== Mus musculus Plpp2 Phospholipid phosphatase 2 ==

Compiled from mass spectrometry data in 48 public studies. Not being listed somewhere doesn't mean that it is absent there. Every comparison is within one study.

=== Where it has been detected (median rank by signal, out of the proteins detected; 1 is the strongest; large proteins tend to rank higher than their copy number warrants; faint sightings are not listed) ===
- small intestine; rank 1300 of 6900 (1 study)
- feces (microbial community with Mus musculus); rank 470 of 750 (1 study)
- intestinal epithelial cells; rank 1500 of 7300 (1 study)
- small intestine epithelium; rank 1600 of 4900 (1 study)
- retina; rank 1900 of 5800 (7 studies, 860 to 4000)
- pancreatic cancer cells; rank 2400 of 7100 (1 study)
- intestine; rank 3000 of 7600 (3 studies, 1400 to 3000)
- colon; rank 3300 of 8800 (3 studies, 2700 to 6600)
- jejunum; rank 3100 of 7600 (2 studies, 1800 to 4400)
- colon epithelial cells; rank 2900 of 5800 (4 studies, 1600 to 5200)
- gastric epithelial cells; rank 2600 of 4400 (1 study)
- colon epithelium (Mus musculus with Citrobacter rodentium); rank 3100 of 6300 (1 study)
- kidney tubules; rank 3400 of 6100 (2 studies, 3100 to 3600)
- ileum; rank 3400 of 6100 (1 study)
- hepatoma cells; rank 4100 of 8600 (1 study)
- neural retina; rank 3500 of 6200 (2 studies, 3400 to 3600)
- intestinal organoids; rank 3100 of 4600 (1 study)
- proximal colon; rank 3700 of 5900 (1 study)
- distal colon; rank 3700 of 6000 (1 study)
- kidney; rank 4200 of 7700 (4 studies, 3700 to 5200)
- podocytes; rank 4200 of 7400 (1 study)
- cancer-associated fibroblasts; rank 3800 of 5500 (1 study)
- fibroblasts; rank 5000 of 7900 (1 study)
- embryonic fibroblasts; rank 5000 of 7700 (3 studies, 4900 to 6300)

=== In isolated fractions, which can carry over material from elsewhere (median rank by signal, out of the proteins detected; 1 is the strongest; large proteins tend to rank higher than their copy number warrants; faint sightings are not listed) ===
- small intestinal epithelial cells, membranes; rank 890 of 6400 (1 study)
- dermal microvascular endothelial cells, extracellular vesicles; rank 790 of 3300 (1 study)

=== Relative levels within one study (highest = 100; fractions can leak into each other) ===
- fractions of 4T1 cells: motile vesicles 100, blebbisomes 19, large extracellular vesicles 17, 2800 g pellet 16, down to small extracellular vesicles 8

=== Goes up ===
- methyl beta-cyclodextrin (24 h) vs vehicle — membrane fraction of bone marrow cells from INR leukemic mice cultured ex vivo — 1.5-fold (n=3)
- differentiated enterocyte-like state (Wnt inhibition with IWP-2) vs crypt-like state (Wnt stimulation with CHIR99021) — mini-gut organoids grown from mouse Lgr5+ intestinal stem cells in Matrigel — 1.8-fold (n=3)
- differentiated (Wnt inhibition, IWP-2) vs crypt-like (Wnt stimulation, CHIR99021) — mini-gut organoids grown in Matrigel from mouse Lgr5+ intestinal stem cells — 1.8-fold (n=3)
- 4 weeks vs 1 week of age — kidney of C57BL/6J mice — 1.5-fold (n=10)
- MARCH1 overexpression vs control vector — cell-surface proteins captured from mouse M1 myeloid leukemia cells — quantified only in MARCH1 (n=5)

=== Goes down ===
- wild-type C. rodentium-attached cells (6 dpi) vs uninfected — EpCAM+ colonic epithelial cells sorted from distal colon of C57BL/6 mice — 1.5-fold (n=3)
- CRM12 C. rodentium-attached cells (6 dpi) vs uninfected — EpCAM+ colonic epithelial cells sorted from distal colon of C57BL/6 mice — 1.4-fold (n=3)
- p62 T352A knock-in vs p62 wild type, both with hepatocyte Atg7 knockout — cytoplasmic fraction of livers from 3-month-old C57BL/6 mice — 8.9-fold

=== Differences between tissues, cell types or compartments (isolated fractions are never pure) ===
- MoVes vs small EVs — extracellular vesicles from mouse 4T1 breast cancer cells — 14-fold higher (n=3)
- MoVes vs large EVs — extracellular vesicles from mouse 4T1 breast cancer cells — 5.1-fold higher (n=3)
- villi vs crypts, both pair-fed — Mus musculus — 2.2-fold higher (n=7)